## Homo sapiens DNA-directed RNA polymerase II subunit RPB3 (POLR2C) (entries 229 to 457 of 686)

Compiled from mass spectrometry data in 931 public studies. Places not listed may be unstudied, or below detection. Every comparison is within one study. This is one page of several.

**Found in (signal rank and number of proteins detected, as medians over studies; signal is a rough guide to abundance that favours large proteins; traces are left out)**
cerebral organoids	no. 2300 of 6100 (7 studies, 1100 to 3000)
retinal pigment epithelium	no. 2500 of 7100 (1 study)
T-ALL cells	no. 2500 of 7500 (1 study)
umbilical vein endothelial cells	no. 2300 of 5900 (2 studies, 1800 to 2800)
pelvis	no. 2200 of 5400 (1 study)
pluripotent stem cells	no. 2200 of 5600 (1 study)
exocrine pancreas	no. 2200 of 5800 (2 studies, 1300 to 3100)
Mono-Mac-6 cells	no. 2300 of 6000 (1 study)
MDA-MB-435 cells	no. 1300 of 2000 (1 study)
SKM-1 cells	no. 2300 of 6000 (1 study)
rectal cancer	no. 1900 of 4000 (1 study)
aortic endothelial cells	no. 2700 of 8600 (1 study)
iPSC-derived midbrain dopaminergic neurons	no. 2400 of 6800 (2 studies)
Huh1 cells	no. 2300 of 5900 (2 studies, 2200 to 2300)
H1975 cells	no. 1600 of 3000 (1 study)
KGN cells	no. 1900 of 4200 (2 studies, 1900 to 2000)
Caco-2 cells (Homo sapiens with Severe acute respiratory syndrome coronavirus 2)	no. 2100 of 4900 (3 studies, 1200 to 3200)
MEG-01 cells	no. 2500 of 7300 (2 studies, 2500 to 2600)
HepG2 cells	no. 2300 of 5800 (17 studies, middle half 2000 to 2900)
melanoma	no. 2500 of 7300 (3 studies, 2100 to 3700)
MO3.13 cells	no. 1500 of 2600 (2 studies, 870 to 2100)
U2OS cells	no. 2100 of 5000 (17 studies, middle half 1600 to 2300)
CD3+ T cells	no. 1700 of 3100 (1 study)
EGI-1 cells	no. 2300 of 5800 (1 study)
H460 cells	no. 2100 of 4800 (2 studies, 1600 to 2500)
LS180 cells	no. 3100 of 11000 (1 study)
WM239A cells	no. 2500 of 7200 (1 study)
jejunal enterocytes	no. 2300 of 6200 (1 study)
GP2d cells	no. 2400 of 6200 (1 study)
K562 cells	no. 2300 of 6100 (21 studies, middle half 1900 to 2700)
KG-1a cells	no. 2300 of 6000 (1 study)
ME-1 cells	no. 2300 of 5800 (1 study)
RH36 cells	no. 2000 of 4300 (1 study)
T24 cells	no. 2300 of 6100 (2 studies, 1400 to 3200)
adrenal gland	no. 2300 of 5600 (2 studies, 2100 to 2400)
cardiac fibroblasts	no. 1900 of 3900 (1 study)
SK-N-SH cells (Homo sapiens with Japanese encephalitis virus)	no. 1700 of 3200 (1 study)
NCI-H929 cells	no. 2800 of 8500 (1 study)
HGEK-16 gingival keratinocytes	no. 1700 of 3100 (1 study)
HUVEC	no. 2400 of 6500 (5 studies, 2200 to 3100)
RPMI-8226 cells	no. 2400 of 6200 (2 studies, 2300 to 2500)
LOUCY cells	no. 1800 of 3600 (1 study)
SUP-T1 cells	no. 1700 of 3100 (1 study)
451Lu cells	no. 1900 of 4000 (1 study)
mesenchymal stem cells	no. 2400 of 6300 (3 studies, 1700 to 2700)
SK-N-SH cells (Homo sapiens with West Nile virus)	no. 1700 of 3200 (1 study)
pancreatic stellate cells	no. 2000 of 4200 (1 study)
CCRF-CEM cells	no. 1800 of 3600 (1 study)
pancreatic neuroendocrine neoplasm	no. 2600 of 7000 (1 study)
fibroblasts (Homo sapiens with Human betaherpesvirus 5)	no. 2500 of 6900 (1 study)
JSQ-3 cells	no. 1700 of 3300 (1 study)
colorectal tumor	no. 2500 of 6600 (2 studies, 2200 to 2700)
Huh7 cells (Homo sapiens with Severe acute respiratory syndrome coronavirus 2)	no. 2400 of 5900 (2 studies, 1600 to 3100)
ALL-SIL cells	no. 1800 of 3300 (1 study)
differentiated neurons	no. 1700 of 3200 (1 study)
U937 cells	no. 2200 of 5400 (6 studies, 860 to 3200)
OMM2.3 cells	no. 1800 of 3300 (1 study)
dermal lymphatic endothelial cells	no. 2100 of 4600 (1 study)
MV4-11 cells	no. 2500 of 6300 (6 studies, 1000 to 4000)
PEO1 cells	no. 2500 of 6300 (1 study)
AsPC-1 cells	no. 2300 of 5300 (2 studies, 2000 to 2500)
intestinal epithelial cell monolayers	no. 2300 of 5500 (1 study)
DU145 cells	no. 2400 of 6200 (2 studies, 1800 to 3100)
PeTa cells	no. 1900 of 3700 (1 study)
SF188 cells	no. 1600 of 2800 (1 study)
UM-UC-3 cells	no. 2000 of 4100 (2 studies, 1600 to 2400)
adipose-derived stem cells	no. 1700 of 3100 (1 study)
lung endothelial cells	no. 2900 of 8500 (1 study)
iPSC-derived podocytes	no. 1800 of 3400 (1 study)
BT-474 cells	no. 2400 of 5800 (4 studies, 2000 to 3600)
HMy2.C1R cells	no. 2800 of 7700 (1 study)
LX-2 cells	no. 2700 of 7300 (2 studies, 2000 to 3400)
NCI-H2030 cells	no. 2400 of 5600 (2 studies, 1700 to 3000)
OCI-AML3 cells	no. 2100 of 4300 (3 studies, 1200 to 2200)
CD4+CCR6+ T cells	no. 2200 of 5000 (1 study)
SK-MEL-2 cells	no. 2500 of 6600 (1 study)
SK-N-BE(2)-C cells	no. 2200 of 4700 (1 study)
patient-derived glioblastoma cells	no. 2000 of 4100 (1 study)
brain microvascular endothelial cells	no. 2200 of 4900 (5 studies, 1500 to 2600)
B cells	no. 2100 of 4400 (2 studies, 1200 to 3000)
naive T cells	no. 2300 of 5400 (1 study)
kidney endothelial cells	no. 2900 of 8500 (1 study)
C-28/I2 cells	no. 2000 of 3800 (1 study)
HaCaT cells (Homo sapiens with Human alphaherpesvirus 1)	no. 2400 of 5800 (1 study)
CuFi-5 cells	no. 1900 of 3700 (1 study)
lymphoma cell lines	no. 3000 of 9100 (1 study)
SCC-25 cells	no. 1800 of 3300 (1 study)
SW48 cells	no. 1900 of 3400 (1 study)
SU-DIPGXIII cells	no. 1600 of 2600 (1 study)
astrocytes (Homo sapiens with Human immunodeficiency virus 1 with Severe acute respiratory syndrome coronavirus 2)	no. 2400 of 5600 (1 study)
lentoid bodies	no. 3000 of 8700 (1 study)
P12-ICHIKAWA cells	no. 1800 of 3300 (1 study)
THP-1 cells (Homo sapiens with Semliki Forest virus)	no. 2200 of 4900 (1 study)
coronary artery smooth muscle cells	no. 2000 of 3800 (1 study)
NALM-6 cells	no. 2900 of 8100 (1 study)
KARPAS-45 cells	no. 1900 of 3400 (1 study)
SD-1 cells	no. 2400 of 5700 (1 study)
MM6 cells	no. 2500 of 5900 (1 study)
adrenal medulla	no. 1600 of 2400 (1 study)
SK-HEP-1 cells	no. 1900 of 3600 (1 study)
induced regulatory T cells	no. 1900 of 3500 (1 study)
PNT1A cells	no. 2400 of 5300 (1 study)
HFF-1 cells (Homo sapiens with Human betaherpesvirus 5)	no. 2300 of 5100 (1 study)
BT40 cells	no. 2200 of 4600 (1 study)
N/TERT keratinocytes	no. 2200 of 4700 (1 study)
cortical neurons	no. 1500 of 2200 (1 study)
HT-1080 cells	no. 2300 of 5000 (5 studies, 1800 to 3800)
HSMM-C3 cells	no. 2100 of 4100 (1 study)
SNU-387 cells	no. 2600 of 6300 (2 studies, 2400 to 2800)
monocytes	no. 1700 of 2800 (3 studies, 1500 to 1800)
MKL-1 cells (Homo sapiens with Merkel cell polyomavirus)	no. 2000 of 3900 (1 study)
A549 cells (Homo sapiens with Severe acute respiratory syndrome coronavirus 2)	no. 2500 of 6000 (2 studies, 1600 to 3500)
umbilical cord blood	no. 1500 of 2200 (1 study)
skull	no. 2400 of 5100 (1 study)
choroid plexus organoids	no. 2600 of 6300 (1 study)
ovarian clear cell carcinoma cells	no. 2600 of 6100 (1 study)
MCF10A cells	no. 2600 of 6300 (7 studies, 1600 to 3900)
Kasumi-1 cells	no. 2200 of 4500 (3 studies, 2100 to 2300)
22Rv1 cells	no. 2400 of 5200 (7 studies, 800 to 3500)
PEER cells	no. 1900 of 3400 (1 study)
iPSC-derived dopaminergic neurons	no. 3100 of 8800 (1 study)
synovial fibroblasts	no. 2500 of 6000 (1 study)
brain organoids (Homo sapiens with Oropouche virus)	no. 2400 of 5200 (1 study)
A549 cells (Homo sapiens with Simian adenovirus Y25 with Severe acute respiratory syndrome coronavirus 2)	no. 2600 of 6400 (1 study)
liver endothelial cells	no. 3000 of 8400 (1 study)
glioblastoma cells	no. 2700 of 6800 (4 studies, 1400 to 3900)
CHLA-266 cells	no. 1700 of 2700 (1 study)
OVCAR-8 cells	no. 2600 of 6300 (2 studies, 2100 to 3100)
lung tumor	no. 2500 of 5700 (4 studies, 2300 to 3300)
subcutaneous adipose tissue	no. 2300 of 4800 (2 studies, 1600 to 3000)
WaGa cells (Homo sapiens with Merkel cell polyomavirus)	no. 2200 of 4200 (1 study)
Caki-1 cells	no. 1900 of 3400 (1 study)
SK-N-BE(2) cells (Homo sapiens with Human alphaherpesvirus 3)	no. 2500 of 5600 (1 study)
DAOY cells	no. 2600 of 5900 (2 studies, 2300 to 2900)
TEX cells	no. 2800 of 6800 (1 study)
A1847 cells	no. 2200 of 4400 (1 study)
neuroblastoma cells	no. 2100 of 3800 (1 study)
induced neurons	no. 2800 of 6700 (4 studies, 2100 to 3900)
head and neck squamous cell carcinoma tumor	no. 3200 of 9200 (1 study)
LNCaP cells	no. 2700 of 6300 (4 studies, 1200 to 3800)
HFFF2 cells (Homo sapiens with Human betaherpesvirus 5)	no. 2800 of 6800 (1 study)
NCI-H1650 cells	no. 1900 of 3300 (1 study)
blood outgrowth endothelial cells	no. 3100 of 8300 (1 study)
giant cell tumor of bone cells	no. 2800 of 7000 (1 study)
SCC61 cells	no. 2000 of 3300 (1 study)
astrocytes (Homo sapiens with Severe acute respiratory syndrome coronavirus 2)	no. 2500 of 5600 (1 study)
intestinal organoid monolayers (Homo sapiens with microbial community)	no. 2700 of 6300 (1 study)
PC-3 and PC-3M cells	no. 1700 of 2600 (1 study)
SK-N-BE(2) cells	no. 2800 of 6600 (2 studies, 2100 to 3500)
1321N1 cells	no. 3600 of 11000 (1 study)
RKO cells	no. 2600 of 5600 (4 studies, 1100 to 4100)
HepAD38 cells	no. 2300 of 4400 (1 study)
fibroblasts	no. 2900 of 7000 (4 studies, 1300 to 3800)
pluripotent stem cell-derived neurons	no. 2200 of 4100 (1 study)
N/TERT-1 keratinocytes	no. 2900 of 6900 (1 study)
luminal progenitor cells	no. 2600 of 5800 (1 study)
endothelial cells	no. 2300 of 4300 (1 study)
SK-MEL-28 cells	no. 3600 of 11000 (1 study)
HK-2 cells (Homo sapiens with Severe acute respiratory syndrome coronavirus 2)	no. 2300 of 4300 (1 study)
MDA-MB-231 cells	no. 2400 of 4900 (28 studies, middle half 2000 to 3000)
HFFF-TERT fibroblasts (Homo sapiens with Human betaherpesvirus 5)	no. 2900 of 7000 (2 studies, 1900 to 3900)
WPMY-1 cells	no. 1900 of 3100 (1 study)
293T cells (Homo sapiens with Severe acute respiratory syndrome coronavirus 2)	no. 3000 of 7600 (1 study)
A-498 cells	no. 2500 of 5300 (2 studies, 2000 to 3000)
D283 Med cells	no. 3400 of 9600 (1 study)
293T cells	no. 3000 of 7600 (1 study)
glioma stem cells	no. 3200 of 8500 (2 studies, 3100 to 3300)
neutrophils	no. 2000 of 3200 (3 studies, 1800 to 2800)
H1944 cells	no. 1800 of 2700 (1 study)
breast	no. 2800 of 6600 (2 studies, 2200 to 3400)
osteosarcoma cells	no. 2900 of 7100 (1 study)
ACHN cells	no. 2000 of 3400 (1 study)
skin organoid epidermis	no. 2900 of 7100 (1 study)
HaCaT cells	no. 2400 of 4900 (4 studies, 980 to 2500)
Expi293F cells	no. 2000 of 3400 (1 study)
HCCLM3 cells	no. 2700 of 5800 (1 study)
DKFZ-BT40 cells	no. 2600 of 5600 (1 study)
HFF-1 cells	no. 2600 of 5400 (3 studies, 2300 to 2800)
iPSC-derived endothelial cells	no. 2900 of 6700 (1 study)
HT-29 cells	no. 3000 of 7500 (5 studies, 1800 to 3400)
iPSC-derived midbrain progenitor cells	no. 2900 of 6700 (1 study)
ACH-3P cells	no. 1800 of 2600 (1 study)
cervical squamous cell carcinoma cells	no. 2800 of 6300 (1 study)
HMEC-1 cells	no. 2000 of 3300 (1 study)
monocytes (Homo sapiens with Zika virus)	no. 1900 of 2800 (1 study)
HSB-2 cells	no. 2000 of 3300 (1 study)
MOLT-16 cells	no. 2100 of 3400 (1 study)
skeletal muscle	no. 2500 of 5100 (1 study)
liver metastasis	no. 3000 of 7000 (1 study)
OMM2.5 cells	no. 2100 of 3400 (1 study)
skeletal muscle fibers	no. 2000 of 3200 (1 study)
mature monocyte-derived dendritic cells (Homo sapiens with human herpesvirus 2)	no. 2200 of 3800 (1 study)
OCI-Ly1 cells	no. 3200 of 7900 (1 study)
dental pulp stem cells	no. 2400 of 4400 (1 study)
ABC-1 cells	no. 2100 of 3300 (1 study)
enteroids	no. 2900 of 6300 (1 study)
MUTZ-3 cells	no. 2300 of 4200 (1 study)
IMR-90 cells	no. 3100 of 7500 (1 study)
A549-ACE2 cells	no. 2700 of 5700 (3 studies, 1300 to 3100)
SK-N-SH cells (Homo sapiens with Severe acute respiratory syndrome coronavirus 2)	no. 2500 of 4600 (1 study)
U1 cells (Homo sapiens with Human immunodeficiency virus 1)	no. 2900 of 6400 (1 study)
HBEC3-KT cells	no. 2500 of 4600 (1 study)
iPSC-derived neural cells	no. 3300 of 8300 (1 study)
dentate gyrus	no. 2500 of 4900 (1 study)
SW1990 cells	no. 3000 of 7000 (1 study)
H441 cells	no. 3200 of 7700 (2 studies, 1900 to 4500)
differentiated neural progenitor cells	no. 2800 of 5900 (1 study)
activated CD4+ T cells	no. 2100 of 3400 (1 study)
SiHa cells (Homo sapiens with Human papillomavirus type 16)	no. 2300 of 3900 (1 study)
keratinocytes	no. 2400 of 4200 (5 studies, 1200 to 2800)
LM3 cells	no. 2700 of 5300 (1 study)
mature monocyte-derived dendritic cells (Homo sapiens with human herpesvirus 1)	no. 2300 of 3800 (1 study)
LPS141 cells	no. 3000 of 6600 (1 study)
iPSC-derived retinal pigment epithelium	no. 3200 of 7600 (1 study)
OKF6/TERT1 cells	no. 2400 of 4100 (1 study)
MCF-7 cells	no. 2600 of 5000 (21 studies, middle half 1900 to 2900)
skin	no. 2700 of 5300 (2 studies, 2100 to 3300)
colon	no. 2800 of 5600 (2 studies)
LS1034 cells	no. 3300 of 7900 (1 study)
Huh7 cells (Homo sapiens with MERS coronavirus)	no. 3100 of 6900 (1 study)
astrocytes	no. 2800 of 5600 (1 study)
RPTEC/TERT1 cells	no. 2200 of 3300 (2 studies, 1800 to 2500)
OE33 cells	no. 2800 of 5500 (1 study)
tumor	no. 2900 of 6200 (1 study)
colon mucosa	no. 2400 of 4200 (1 study)
colon goblet cells	no. 3100 of 6800 (1 study)
Caki-2 cells	no. 2100 of 3300 (1 study)
monocyte-derived mature dendritic cells (Homo sapiens with Human alphaherpesvirus 1)	no. 2300 of 3900 (1 study)
trophoblast stem cells	no. 2700 of 5200 (2 studies, 2200 to 3300)